# RHTO_08140 Mitochondrial carrier protein in Rhodotorula toruloides [M7WQJ3]

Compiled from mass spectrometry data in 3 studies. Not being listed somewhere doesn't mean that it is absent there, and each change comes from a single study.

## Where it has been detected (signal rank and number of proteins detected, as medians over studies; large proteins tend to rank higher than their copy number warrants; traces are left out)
• cultured cells; #1000 of 2800 (3 studies, 820 to 1100)

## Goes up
• 120 h stationary phase vs 48 h exponential phase, in Rhodotorula toruloides cells grown on xylose in batch bioreactors: 2.2× (n=3)
• 168 h late stationary phase vs 48 h exponential phase, in Rhodotorula toruloides cells grown on xylose in batch bioreactors: 2.5× (n=3)

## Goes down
• adapted strain with 20 mmol/L H2O2 (171 h) vs parental strain without H2O2 (168 h), both in late stationary phase, in Rhodotorula toruloides cells grown on xylose in batch bioreactors: 1.6× (n=3)